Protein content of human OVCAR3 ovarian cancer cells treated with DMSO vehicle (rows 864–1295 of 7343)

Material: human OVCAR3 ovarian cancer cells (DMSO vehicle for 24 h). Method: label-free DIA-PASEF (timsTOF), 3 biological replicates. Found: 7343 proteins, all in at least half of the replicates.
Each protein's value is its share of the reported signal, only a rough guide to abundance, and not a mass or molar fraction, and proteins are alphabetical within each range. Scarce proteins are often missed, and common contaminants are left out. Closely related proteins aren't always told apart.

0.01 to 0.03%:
ABCB6 (ATP-binding cassette sub-family B member 6) [Q9NP58]
ABCB7 (Iron-sulfur clusters transporter ABCB7, mitochondrial) [O75027]
ABCC1 (Multidrug resistance-associated protein 1) [P33527]
ABHD12 (Lysophosphatidylserine lipase ABHD12) [Q8N2K0]
ACAA1 (3-ketoacyl-CoA thiolase, peroxisomal) [P09110]
ACADM (Medium-chain specific acyl-CoA dehydrogenase, mitochondrial) [P11310]
ACBD3 (Golgi resident protein GCP60) [Q9H3P7]
ACOT9 (Acyl-coenzyme A thioesterase 9, mitochondrial) [Q9Y305]
ACSS1 (Acetyl-coenzyme A synthetase 2-like, mitochondrial) [Q9NUB1]
ACTL6A (Actin-like protein 6A) [O96019]
ACTR2 (Actin-related protein 2) [P61160]
ADAM10 (Disintegrin and metalloproteinase domain-containing protein 10) [O14672]
ADNP (Activity-dependent neuroprotector homeobox protein) [Q9H2P0]
AFAP1 (Actin filament-associated protein 1) [Q8N556]
AGK (Acylglycerol kinase, mitochondrial) [Q53H12]
AGPAT3 (1-acyl-sn-glycerol-3-phosphate acyltransferase gamma) [Q9NRZ7]
AGRN (Agrin) [O00468]
AHCY (Adenosylhomocysteinase) [P23526]
AIMP1 (Aminoacyl tRNA synthase complex-interacting multifunctional protein 1) [Q12904]
AIMP2 (Aminoacyl tRNA synthase complex-interacting multifunctional protein 2) [Q13155]
ALDH1B1 (Aldehyde dehydrogenase X, mitochondrial) [P30837]
ALDH6A1 (Methylmalonate-semialdehyde/malonate-semialdehyde dehydrogenase [acylating], mitochondrial) [Q02252]
ALDH7A1 (Alpha-aminoadipic semialdehyde dehydrogenase) [P49419]
ALG1 (Chitobiosyldiphosphodolichol beta-mannosyltransferase) [Q9BT22]
ANXA11 (Annexin A11) [P50995]
AP2B1 (AP-2 complex subunit beta) [P63010]
AP2S1 (AP-2 complex subunit sigma) [P53680]
APOOL (MICOS complex subunit MIC27) [Q6UXV4]
APP (Amyloid-beta precursor protein) [P05067]
AQR (RNA helicase aquarius) [O60306]
ARFGAP1 (ADP-ribosylation factor GTPase-activating protein 1) [Q8N6T3]
ARHGAP1 (Rho GTPase-activating protein 1) [Q07960]
ARHGDIA (Rho GDP-dissociation inhibitor 1) [P52565]
ARL6IP1 (ADP-ribosylation factor-like protein 6-interacting protein 1) [Q15041]
ARPC1B (Actin-related protein 2/3 complex subunit 1B) [O15143]
ARPC2 (Actin-related protein 2/3 complex subunit 2) [O15144]
ARPC4 (Actin-related protein 2/3 complex subunit 4) [P59998]
ASPH (Aspartyl/asparaginyl beta-hydroxylase) [Q12797]
ATIC (Bifunctional purine biosynthesis protein ATIC) [P31939]
ATP2B4 (Plasma membrane calcium-transporting ATPase 4) [P23634]
ATP5F1D (ATP synthase F(1) complex subunit delta, mitochondrial) [P30049]
B2M (Beta-2-microglobulin) [P61769]
BAX (Apoptosis regulator BAX) [Q07812]
BCL2L13 (Bcl-2-like protein 13) [Q9BXK5]
BDH1 (D-beta-hydroxybutyrate dehydrogenase, mitochondrial) [Q02338]
BMS1 (Ribosome biogenesis protein BMS1 homolog) [Q14692]
BOP1 (Ribosome biogenesis protein BOP1) [Q14137]
BRD2 (Bromodomain-containing protein 2) [P25440]
BTF3 (Transcription factor BTF3) [P20290]
BUB3 (Mitotic checkpoint protein BUB3) [O43684]
CACYBP (Calcyclin-binding protein) [Q9HB71]
CALD1 (Caldesmon) [Q05682]
CALM1/CALM2/CALM3 (Calmodulin-1) [P0DP23]
CALU (Calumenin) [O43852]
CAPRIN1 (Caprin-1) [Q14444]
CBR1 (Carbonyl reductase [NADPH] 1) [P16152]
CCAR1 (Cell division cycle and apoptosis regulator protein 1) [Q8IX12]
CD151 (CD151 antigen) [P48509]
CD2AP (CD2-associated protein) [Q9Y5K6]
CDC5L (Cell division cycle 5-like protein) [Q99459]
CDK11B (Cyclin-dependent kinase 11B) [P21127]
CEBPZ (CCAAT/enhancer-binding protein zeta) [Q03701]
CEP85 (Centrosomal protein of 85 kDa) [Q6P2H3]
CEPT1 (Choline/ethanolaminephosphotransferase 1) [Q9Y6K0]
CHCHD3 (MICOS complex subunit MIC19) [Q9NX63]
CISD1 (CDGSH iron-sulfur domain-containing protein 1) [Q9NZ45]
CLINT1 (Clathrin interactor 1) [Q14677]
CLPP (ATP-dependent Clp protease proteolytic subunit, mitochondrial) [Q16740]
CLPTM1 (Putative lipid scramblase CLPTM1) [O96005]
CLPX (ATP-dependent clpX-like chaperone, mitochondrial) [O76031]
CMAS (N-acylneuraminate cytidylyltransferase) [Q8NFW8]
CNN2 (Calponin-2) [Q99439]
COMT (Catechol O-methyltransferase) [P21964]
COMTD1 (Catechol O-methyltransferase domain-containing protein 1) [Q86VU5]
CORO1C (Coronin-1C) [Q9ULV4]
COX20 (Cytochrome c oxidase assembly protein COX20, mitochondrial) [Q5RI15]
COX7A2 (Cytochrome c oxidase subunit 7A2, mitochondrial) [P14406]
COX7B (Cytochrome c oxidase subunit 7B, mitochondrial) [P24311]
CPOX (Oxygen-dependent coproporphyrinogen-III oxidase, mitochondrial) [P36551]
CPSF3 (Cleavage and polyadenylation specificity factor subunit 3) [Q9UKF6]
CPSF7 (Cleavage and polyadenylation specificity factor subunit 7) [Q8N684]
CRTAP (Cartilage-associated protein) [O75718]
CSDE1 (Cold shock domain-containing protein E1) [O75534]
CSTF1 (Cleavage stimulation factor subunit 1) [Q05048]
CTDSPL2 (CTD small phosphatase-like protein 2) [Q05D32]
CTNNA2 (Catenin alpha-2) [P26232]
CTNNBL1 (Beta-catenin-like protein 1) [Q8WYA6]
CYP51A1 (Lanosterol 14-alpha demethylase) [Q16850]
DBT (Lipoamide acyltransferase component of branched-chain alpha-keto acid dehydrogenase complex, mitochondrial) [P11182]
DDX24 (ATP-dependent RNA helicase DDX24) [Q9GZR7]
DDX39A (ATP-dependent RNA helicase DDX39A) [O00148]
DECR1 (2,4-dienoyl-CoA reductase [(3E)-enoyl-CoA-producing], mitochondrial) [Q16698]
DERL1 (Derlin-1) [Q9BUN8]
DHX36 (ATP-dependent DNA/RNA helicase DHX36) [Q9H2U1]
DIABLO (Diablo IAP-binding mitochondrial protein) [Q9NR28]
DLAT (Dihydrolipoyllysine-residue acetyltransferase component of pyruvate dehydrogenase complex, mitochondrial) [P10515]
DNAJA3 (DnaJ homolog subfamily A member 3, mitochondrial) [Q96EY1]
DNAJC5 (DnaJ homolog subfamily C member 5) [Q9H3Z4]
DNTTIP2 (Deoxynucleotidyltransferase terminal-interacting protein 2) [Q5QJE6]
DPM1 (Dolichol-phosphate mannosyltransferase subunit 1) [O60762]
DYNC2H1 (Cytoplasmic dynein 2 heavy chain 1) [Q8NCM8]
EEF1B2 (Elongation factor 1-beta) [P24534]
EFR3A (Protein EFR3 homolog A) [Q14156]
EGFR (Epidermal growth factor receptor) [P00533]
EIF2S1 (Eukaryotic translation initiation factor 2 subunit 1) [P05198]
EIF3A (Eukaryotic translation initiation factor 3 subunit A) [Q14152]
EIF3C (Eukaryotic translation initiation factor 3 subunit C) [Q99613]
EIF3E (Eukaryotic translation initiation factor 3 subunit E) [P60228]
EIF3F (Eukaryotic translation initiation factor 3 subunit F) [O00303]
EIF3I (Eukaryotic translation initiation factor 3 subunit I) [Q13347]
EIF4G2 (Eukaryotic translation initiation factor 4 gamma 2) [P78344]
ELOC (Elongin-C) [Q15369]
EPHA2 (Ephrin type-A receptor 2) [P29317]
ERMP1 (Endoplasmic reticulum metallopeptidase 1) [Q7Z2K6]
ERO1A (ERO1-like protein alpha) [Q96HE7]
ERP44 (Endoplasmic reticulum resident protein 44) [Q9BS26]
F11R (Junctional adhesion molecule A) [Q9Y624]
FAM98B (Protein FAM98B) [Q52LJ0]
FARSB (Phenylalanine--tRNA ligase beta subunit) [Q9NSD9]
FBXO11 (F-box only protein 11) [Q86XK2]
FKBP3 (Peptidyl-prolyl cis-trans isomerase FKBP3) [Q00688]
FKBP4 (Peptidyl-prolyl cis-trans isomerase FKBP4) [Q02790]
FLOT1 (Flotillin-1) [O75955]
FLOT2 (Flotillin-2) [Q14254]
FMR1 (Fragile X messenger ribonucleoprotein 1) [Q06787]
FTSJ3 (pre-rRNA 2'-O-ribose RNA methyltransferase FTSJ3) [Q8IY81]
FXR1 (RNA-binding protein FXR1) [P51114]
G3BP2 (Ras GTPase-activating protein-binding protein 2) [Q9UN86]
G6PD (Glucose-6-phosphate 1-dehydrogenase) [P11413]
GAA (Lysosomal alpha-glucosidase) [P10253]
GAB2 (GRB2-associated-binding protein 2) [Q9UQC2]
GALNT2 (Polypeptide N-acetylgalactosaminyltransferase 2) [Q10471]
GET3 (ATPase GET3) [O43681]
GGCX (Vitamin K-dependent gamma-carboxylase) [P38435]
GLB1 (Beta-galactosidase) [P16278]
GLG1 (Golgi apparatus protein 1) [Q92896]
GLS (Glutaminase kidney isoform, mitochondrial) [O94925]
GNAI3 (Guanine nucleotide-binding protein G(i) subunit alpha-3) [P08754]
GNG12 (Guanine nucleotide-binding protein G(I)/G(S)/G(O) subunit gamma-12) [Q9UBI6]
GNL2 (Nucleolar GTP-binding protein 2) [Q13823]
GOLGB1 (Golgin subfamily B member 1) [Q14789]
GOSR2 (Golgi SNAP receptor complex member 2) [O14653]
GRHPR (Glyoxylate reductase/hydroxypyruvate reductase) [Q9UBQ7]
GRPEL1 (GrpE protein homolog 1, mitochondrial) [Q9HAV7]
GSR (Glutathione reductase, mitochondrial) [P00390]
GTPBP3 (5-taurinomethyluridine-[tRNA] synthase subunit GTPB3, mitochondrial) [Q969Y2]
H3C1 (Histone H3.1) [P68431]
HAGH (Hydroxyacylglutathione hydrolase, mitochondrial) [Q16775]
HCCS (Holocytochrome c-type synthase) [P53701]
HDAC1 (Histone deacetylase 1) [Q13547]
HEATR1 (HEAT repeat-containing protein 1) [Q9H583]
HK1 (Hexokinase-1) [P19367]
HK2 (Hexokinase-2) [P52789]
HMG20A (High mobility group protein 20A) [Q9NP66]
HMGN1 (Non-histone chromosomal protein HMG-14) [P05114]
HSPH1 (Heat shock protein 105 kDa) [Q92598]
IARS1 (Isoleucine--tRNA ligase, cytoplasmic) [P41252]
IMPDH2 (Inosine-5'-monophosphate dehydrogenase 2) [P12268]
INF2 (Inverted formin-2) [Q27J81]
INPP5K (Inositol polyphosphate 5-phosphatase K) [Q9BT40]
IPO5 (Importin-5) [O00410]
IPO7 (Importin-7) [O95373]
ISOC2 (Isochorismatase domain-containing protein 2) [Q96AB3]
ISY1 (Pre-mRNA-splicing factor ISY1 homolog) [Q9ULR0]
ITGA3 (Integrin alpha-3) [P26006]
KARS1 (Lysine--tRNA ligase) [Q15046]
KDM4B (Lysine-specific demethylase 4B) [O94953]
KRR1 (KRR1 small subunit processome component homolog) [Q13601]
LAMP1 (Lysosome-associated membrane glycoprotein 1) [P11279]
LAMP2 (Lysosome-associated membrane glycoprotein 2) [P13473]
LBR (Delta(14)-sterol reductase LBR) [Q14739]
LEMD3 (Inner nuclear membrane protein Man1) [Q9Y2U8]
LIN7C (Protein lin-7 homolog C) [Q9NUP9]
LSG1 (Large subunit GTPase 1 homolog) [Q9H089]
LSM8 (U6 snRNA-associated Sm-like protein LSm8) [O95777]
LUC7L (Putative RNA-binding protein Luc7-like 1) [Q9NQ29]
MAPRE1 (Microtubule-associated protein RP/EB family member 1) [Q15691]
MAPT (Microtubule-associated protein tau) [P10636]
MAU2 (MAU2 chromatid cohesion factor homolog) [Q9Y6X3]
MAZ (Myc-associated zinc finger protein) [P56270]
MCCC1 (Methylcrotonoyl-CoA carboxylase subunit alpha, mitochondrial) [Q96RQ3]
MCM5 (DNA replication licensing factor MCM5) [P33992]
MCM7 (DNA replication licensing factor MCM7) [P33993]
MCU (Calcium uniporter protein, mitochondrial) [Q8NE86]
MDC1 (Mediator of DNA damage checkpoint protein 1) [Q14676]
MDH1 (Malate dehydrogenase, cytoplasmic) [P40925]
MESD (LRP chaperone MESD) [Q14696]
MFN2 (Mitofusin-2) [O95140]
MIX23 (Protein MIX23) [Q4VC31]
MKI67 (Proliferation marker protein Ki-67) [P46013]
MPP7 (MAGUK p55 subfamily member 7) [Q5T2T1]
MRPL13 (Large ribosomal subunit protein uL13m) [Q9BYD1]
MRPL24 (Large ribosomal subunit protein uL24m) [Q96A35]
MRPL30 (Large ribosomal subunit protein uL30m) [Q8TCC3]
MRPL35 (Large ribosomal subunit protein bL35m) [Q9NZE8]
MRPL38 (Large ribosomal subunit protein mL38) [Q96DV4]
MRPL39 (Large ribosomal subunit protein mL39) [Q9NYK5]
MRPL4 (Large ribosomal subunit protein uL4m) [Q9BYD3]
MRPL41 (Large ribosomal subunit protein mL41) [Q8IXM3]
MRPL50 (Large ribosomal subunit protein mL50) [Q8N5N7]
MRPL53 (Large ribosomal subunit protein mL53) [Q96EL3]
MRPS16 (Small ribosomal subunit protein bS16m) [Q9Y3D3]
MRPS23 (Small ribosomal subunit protein mS23) [Q9Y3D9]
MRPS5 (Small ribosomal subunit protein uS5m) [P82675]
MSLN (Mesothelin) [Q13421]
MSMO1 (Methylsterol monooxygenase 1) [Q15800]
MT-ATP6 (ATP synthase F(0) complex subunit a) [P00846]
MT-CO3 (Cytochrome c oxidase subunit 3) [P00414]
MTHFD2 (Bifunctional methylenetetrahydrofolate dehydrogenase/cyclohydrolase, mitochondrial) [P13995]
MYEF2 (Myelin expression factor 2) [Q9P2K5]
MYH10 (Myosin-10) [P35580]
MYOF (Myoferlin) [Q9NZM1]
NASP (Nuclear autoantigenic sperm protein) [P49321]
NCBP1 (Nuclear cap-binding protein subunit 1) [Q09161]
NDUFA10 (NADH dehydrogenase [ubiquinone] 1 alpha subcomplex subunit 10, mitochondrial) [O95299]
NDUFA2 (NADH dehydrogenase [ubiquinone] 1 alpha subcomplex subunit 2) [O43678]
NDUFA5 (NADH dehydrogenase [ubiquinone] 1 alpha subcomplex subunit 5) [Q16718]
NDUFA8 (NADH dehydrogenase [ubiquinone] 1 alpha subcomplex subunit 8) [P51970]
NDUFB4 (NADH dehydrogenase [ubiquinone] 1 beta subcomplex subunit 4) [O95168]
NDUFB6 (NADH dehydrogenase [ubiquinone] 1 beta subcomplex subunit 6) [O95139]
NDUFS2 (NADH dehydrogenase [ubiquinone] iron-sulfur protein 2, mitochondrial) [O75306]
NDUFS7 (NADH dehydrogenase [ubiquinone] iron-sulfur protein 7, mitochondrial) [O75251]
NHERF1 (Na(+)/H(+) exchange regulatory cofactor NHE-RF1) [O14745]
NIFK (MKI67 FHA domain-interacting nucleolar phosphoprotein) [Q9BYG3]
NIP7 (60S ribosome subunit biogenesis protein NIP7 homolog) [Q9Y221]
NOC2L (Nucleolar complex protein 2 homolog) [Q9Y3T9]
NOC4L (Nucleolar complex protein 4 homolog) [Q9BVI4]
NOL9 (Polynucleotide 5'-hydroxyl-kinase NOL9) [Q5SY16]
NOP10 (H/ACA ribonucleoprotein complex subunit 3) [Q9NPE3]
NOP16 (Nucleolar protein 16) [Q9Y3C1]
NPC1 (NPC intracellular cholesterol transporter 1) [O15118]
NPR1 (Atrial natriuretic peptide receptor 1) [P16066]
NSF (Vesicle-fusing ATPase) [P46459]
NUCB1 (Nucleobindin-1) [Q02818]
NUDC (Nuclear migration protein nudC) [Q9Y266]
NUP107 (Nuclear pore complex protein Nup107) [P57740]
NUP133 (Nuclear pore complex protein Nup133) [Q8WUM0]
NUP160 (Nuclear pore complex protein Nup160) [Q12769]
NUP205 (Nuclear pore complex protein Nup205) [Q92621]
NUP210 (Nuclear pore membrane glycoprotein 210) [Q8TEM1]
NUP37 (Nucleoporin Nup37) [Q8NFH4]
NUP43 (Nucleoporin Nup43) [Q8NFH3]
NUP93 (Nuclear pore complex protein Nup93) [Q8N1F7]
P3H1 (Prolyl 3-hydroxylase 1) [Q32P28]
PA2G4 (Proliferation-associated protein 2G4) [Q9UQ80]
PABPC4 (Polyadenylate-binding protein 4) [Q13310]
PAFAH1B2 (Platelet-activating factor acetylhydrolase IB subunit alpha2) [P68402]
PARK7 (Parkinson disease protein 7) [Q99497]
PAX8 (Paired box protein Pax-8) [Q06710]
PC (Pyruvate carboxylase, mitochondrial) [P11498]
PCBP1 (Poly(rC)-binding protein 1) [Q15365]
PCNA (Proliferating cell nuclear antigen) [P12004]
PCYOX1 (Prenylcysteine oxidase 1) [Q9UHG3]
PDIA5 (Protein disulfide-isomerase A5) [Q14554]
PDS5A (Sister chromatid cohesion protein PDS5 homolog A) [Q29RF7]
PELP1 (Proline-, glutamic acid- and leucine-rich protein 1) [Q8IZL8]
PES1 (Pescadillo homolog) [O00541]
PFN1 (Profilin-1) [P07737]
PGAM1 (Phosphoglycerate mutase 1) [P18669]
PHF5A (PHD finger-like domain-containing protein 5A) [Q7RTV0]
PIGS (GPI-anchor transamidase component PIGS) [Q96S52]
PIGT (GPI-anchor transamidase component PIGT) [Q969N2]
PIPOX (Peroxisomal sarcosine oxidase) [Q9P0Z9]
PITPNM1 (Membrane-associated phosphatidylinositol transfer protein 1) [O00562]
PITRM1 (Presequence protease, mitochondrial) [Q5JRX3]
PKP2 (Plakophilin-2) [Q99959]
PLOD1 (Procollagen-lysine,2-oxoglutarate 5-dioxygenase 1) [Q02809]
PNKD (Probable thioesterase PNKD) [Q8N490]
PNP (Purine nucleoside phosphorylase) [P00491]
PNPT1 (Polyribonucleotide nucleotidyltransferase 1, mitochondrial) [Q8TCS8]
POLDIP2 (Polymerase delta-interacting protein 2) [Q9Y2S7]
POLR1B (DNA-directed RNA polymerase I subunit RPA2) [Q9H9Y6]
POMT2 (Protein O-mannosyl-transferase 2) [Q9UKY4]
PON2 (Serum paraoxonase/arylesterase 2) [Q15165]
PPA2 (Inorganic pyrophosphatase 2, mitochondrial) [Q9H2U2]
PPL (Periplakin) [O60437]
PPP2CA (Serine/threonine-protein phosphatase 2A catalytic subunit alpha isoform) [P67775]
PPT1 (Palmitoyl-protein thioesterase 1) [P50897]
PRDX4 (Peroxiredoxin-4) [Q13162]
PRKCI (Protein kinase C iota type) [P41743]
PRMT1 (Protein arginine N-methyltransferase 1) [Q99873]
PRMT9 (Protein arginine N-methyltransferase 9) [Q6P2P2]
PRPF3 (U4/U6 small nuclear ribonucleoprotein Prp3) [O43395]
PRPF31 (U4/U6 small nuclear ribonucleoprotein Prp31) [Q8WWY3]
PSAT1 (Phosphoserine aminotransferase) [Q9Y617]
PSMA1 (Proteasome subunit alpha type-1) [P25786]
PSMA5 (Proteasome subunit alpha type-5) [P28066]
PSMB6 (Proteasome subunit beta type-6) [P28072]
PSMC3IP (Homologous-pairing protein 2 homolog) [Q9P2W1]
PSMC5 (26S proteasome regulatory subunit 8) [P62195]
PSMD13 (26S proteasome non-ATPase regulatory subunit 13) [Q9UNM6]
PSMD3 (26S proteasome non-ATPase regulatory subunit 3) [O43242]
PSMD7 (26S proteasome non-ATPase regulatory subunit 7) [P51665]
PSMD8 (26S proteasome non-ATPase regulatory subunit 8) [P48556]
PSME2 (Proteasome activator complex subunit 2) [Q9UL46]
PTCD3 (Small ribosomal subunit protein mS39) [Q96EY7]
PTK7 (Inactive tyrosine-protein kinase 7) [Q13308]
PTPN1 (Tyrosine-protein phosphatase non-receptor type 1) [P18031]
PUM3 (Pumilio homolog 3) [Q15397]
PWP2 (Periodic tryptophan protein 2 homolog) [Q15269]
PYCR1 (Pyrroline-5-carboxylate reductase 1, mitochondrial) [P32322]
QARS1 (Glutamine--tRNA ligase) [P47897]
RAB14 (Ras-related protein Rab-14) [P61106]
RAB21 (Ras-related protein Rab-21) [Q9UL25]
RAB5C (Ras-related protein Rab-5C) [P51148]
RAB8A (Ras-related protein Rab-8A) [P61006]
RACGAP1 (Rac GTPase-activating protein 1) [Q9H0H5]
RAD21 (Double-strand-break repair protein rad21 homolog) [O60216]
RAD50 (DNA repair protein RAD50) [Q92878]
RAE1 (mRNA export factor RAE1) [P78406]
RARS1 (Arginine--tRNA ligase, cytoplasmic) [P54136]
RBBP4 (Histone-binding protein RBBP4) [Q09028]
RBL1 (Retinoblastoma-like protein 1) [P28749]
RBM12B (RNA-binding protein 12B) [Q8IXT5]
RBM28 (RNA-binding protein 28) [Q9NW13]
RBM42 (RNA-binding protein 42) [Q9BTD8]
RCC2 (Protein RCC2) [Q9P258]
REEP5 (Receptor expression-enhancing protein 5) [Q00765]
RETSAT (All-trans-retinol 13,14-reductase) [Q6NUM9]
RHOG (Rho-related GTP-binding protein RhoG) [P84095]
RIF1 (Telomere-associated protein RIF1) [Q5UIP0]
RNPS1 (RNA-binding protein with serine-rich domain 1) [Q15287]
RPL36 (Large ribosomal subunit protein eL36) [Q9Y3U8]
RPL7L1 (Ribosomal protein uL30-like) [Q6DKI1]
RPRD1B (Regulation of nuclear pre-mRNA domain-containing protein 1B) [Q9NQG5]
RPS15 (Small ribosomal subunit protein uS19) [P62841]
RPS19 (Small ribosomal subunit protein eS19) [P39019]
RPS21 (Small ribosomal subunit protein eS21) [P63220]
RRP9 (U3 small nucleolar RNA-interacting protein 2) [O43818]
RSL24D1 (Probable ribosome biogenesis protein RLP24) [Q9UHA3]
RTN3 (Reticulon-3) [O95197]
S100A11 (Protein S100-A11) [P31949]
S100A13 (Protein S100-A13) [Q99584]
SARNP (SAP domain-containing ribonucleoprotein) [P82979]
SART1 (U4/U6.U5 tri-snRNP-associated protein 1) [O43290]
SCAMP3 (Secretory carrier-associated membrane protein 3) [O14828]
SCCPDH (Saccharopine dehydrogenase-like oxidoreductase) [Q8NBX0]
SCFD2 (Sec1 family domain-containing protein 2) [Q8WU76]
SCRIB (Protein scribble homolog) [Q14160]
SDF2 (Stromal cell-derived factor 2) [Q99470]
SDHB (Succinate dehydrogenase [ubiquinone] iron-sulfur subunit, mitochondrial) [P21912]
SEC62 (Translocation protein SEC62) [Q99442]
SEC63 (Translocation protein SEC63 homolog) [Q9UGP8]
SEH1L (Nucleoporin SEH1) [Q96EE3]
SEL1L (Protein sel-1 homolog 1) [Q9UBV2]
SF1 (Splicing factor 1) [Q15637]
SF3B5 (Splicing factor 3B subunit 5) [Q9BWJ5]
SIGMAR1 (Sigma non-opioid intracellular receptor 1) [Q99720]
SLC25A10 (Mitochondrial dicarboxylate carrier) [Q9UBX3]
SLC25A24 (Mitochondrial adenyl nucleotide antiporter SLC25A24) [Q6NUK1]
SLTM (SAFB-like transcription modulator) [Q9NWH9]
SMARCA1 (SWI/SNF-related matrix-associated actin-dependent regulator of chromatin subfamily A member 1) [P28370]
SMC3 (Structural maintenance of chromosomes protein 3) [Q9UQE7]
SMPD4 (Sphingomyelin phosphodiesterase 4) [Q9NXE4]
SNRPA1 (U2 small nuclear ribonucleoprotein A') [P09661]
SNRPB2 (U2 small nuclear ribonucleoprotein B'') [P08579]
SNW1 (SNW domain-containing protein 1) [Q13573]
SPCS3 (Signal peptidase complex subunit 3) [P61009]
SPTBN2 (Spectrin beta chain, non-erythrocytic 2) [O15020]
SQOR (Sulfide:quinone oxidoreductase, mitochondrial) [Q9Y6N5]
SRP14 (Signal recognition particle 14 kDa protein) [P37108]
SRP54 (Signal recognition particle subunit SRP54) [P61011]
SRP68 (Signal recognition particle subunit SRP68) [Q9UHB9]
SRPRA (Signal recognition particle receptor subunit alpha) [P08240]
SRRM2 (Serine/arginine repetitive matrix protein 2) [Q9UQ35]
SRSF10 (Serine/arginine-rich splicing factor 10) [O75494]
SRSF2 (Serine/arginine-rich splicing factor 2) [Q01130]
SSR1 (Translocon-associated protein subunit alpha) [P43307]
STRAP (Serine-threonine kinase receptor-associated protein) [Q9Y3F4]
STRBP (Spermatid perinuclear RNA-binding protein) [Q96SI9]
SUPT6H (Transcription elongation factor SPT6) [Q7KZ85]
TAGLN2 (Transgelin-2) [P37802]
TARS1 (Threonine--tRNA ligase 1, cytoplasmic) [P26639]
TBL1XR1 (F-box-like/WD repeat-containing protein TBL1XR1) [Q9BZK7]
TEP1 (Telomerase protein component 1) [Q99973]
TFB1M (Dimethyladenosine transferase 1, mitochondrial) [Q8WVM0]
TFB2M (Dimethyladenosine transferase 2, mitochondrial) [Q9H5Q4]
THADA (tRNA (32-2'-O)-methyltransferase regulator THADA) [Q6YHU6]
THOC2 (THO complex subunit 2) [Q8NI27]
THOC3 (THO complex subunit 3) [Q96J01]
TIMM10 (Mitochondrial import inner membrane translocase subunit Tim10) [P62072]
TIMM13 (Mitochondrial import inner membrane translocase subunit Tim13) [Q9Y5L4]
TIMM17A (Mitochondrial import inner membrane translocase subunit Tim17-A) [Q99595]
TIMM8A (Mitochondrial import inner membrane translocase subunit Tim8 A) [O60220]
TIMMDC1 (Complex I assembly factor TIMMDC1, mitochondrial) [Q9NPL8]
TJP1 (Tight junction protein 1) [Q07157]
TKTL2 (Transketolase-like protein 2) [Q9H0I9]
TLN1 (Talin-1) [Q9Y490]
TMCO1 (Calcium load-activated calcium channel) [Q9UM00]
TMED2 (Transmembrane emp24 domain-containing protein 2) [Q15363]
TMEM11 (Transmembrane protein 11, mitochondrial) [P17152]
TMEM205 (Transmembrane protein 205) [Q6UW68]
TMSB4X (Thymosin beta-4) [P62328]
TMTC3 (Protein O-mannosyl-transferase TMTC3) [Q6ZXV5]
TMX2 (Thioredoxin-related transmembrane protein 2) [Q9Y320]
TMX4 (Thioredoxin-related transmembrane protein 4) [Q9H1E5]
TOMM20 (Mitochondrial import receptor subunit TOM20 homolog) [Q15388]
TOMM40 (Mitochondrial import receptor subunit TOM40 homolog) [O96008]
TPT1 (Translationally-controlled tumor protein) [P13693]
TRAM1 (Translocating chain-associated membrane protein 1) [Q15629]
TST (Thiosulfate sulfurtransferase) [Q16762]
TUBB6 (Tubulin beta-6 chain) [Q9BUF5]
TXN (Thioredoxin) [P10599]
TXNDC12 (Thioredoxin domain-containing protein 12) [O95881]
UBA1 (Ubiquitin-like modifier-activating enzyme 1) [P22314]
UBE2D2 (Ubiquitin-conjugating enzyme E2 D2) [P62837]
UBE2L3 (Ubiquitin-conjugating enzyme E2 L3) [P68036]
UBE2N (Ubiquitin-conjugating enzyme E2 N) [P61088]
UFL1 (E3 UFM1-protein ligase 1) [O94874]
UGT8 (2-hydroxyacylsphingosine 1-beta-galactosyltransferase) [Q16880]
UQCRB (Cytochrome b-c1 complex subunit 7) [P14927]
UQCRFS1 (Cytochrome b-c1 complex subunit Rieske, mitochondrial) [P47985]
USP14 (Ubiquitin carboxyl-terminal hydrolase 14) [P54578]
USP39 (Ubiquitin carboxyl-terminal hydrolase 39) [Q53GS9]
UTP18 (U3 small nucleolar RNA-associated protein 18 homolog) [Q9Y5J1]
VCL (Vinculin) [P18206]
VMP1 (Vacuole membrane protein 1) [Q96GC9]
WARS2 (Tryptophan--tRNA ligase, mitochondrial) [Q9UGM6]
WBP11 (WW domain-binding protein 11) [Q9Y2W2]
WDFY1 (WD repeat and FYVE domain-containing protein 1) [Q8IWB7]
WDR12 (Ribosome biogenesis protein WDR12) [Q9GZL7]
WDR18 (WD repeat-containing protein 18) [Q9BV38]
WDR46 (WD repeat-containing protein 46) [O15213]
WDR5 (WD repeat-containing protein 5) [P61964]
WDR75 (WD repeat-containing protein 75) [Q8IWA0]
XPO1 (Exportin-1) [O14980]
YIPF5 (Protein YIPF5) [Q969M3]
YME1L1 (ATP-dependent zinc metalloprotease YME1L1) [Q96TA2]
YWHAB (14-3-3 protein beta/alpha) [P31946]
YWHAG (14-3-3 protein gamma) [P61981]
ZFPL1 (Zinc finger protein-like 1) [O95159]
ZNF207 (BUB3-interacting and GLEBS motif-containing protein ZNF207) [O43670]